== Mytilus galloprovincialis MGAL_10B036315 – Annexin ==

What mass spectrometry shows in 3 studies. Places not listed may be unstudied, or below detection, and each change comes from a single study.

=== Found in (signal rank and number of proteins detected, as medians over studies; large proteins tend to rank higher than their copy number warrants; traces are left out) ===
gill  rank 510 of 3600 (1 study)
oocytes  rank 440 of 2700 (1 study)
hemocytes  rank 390 of 1100 (1 study)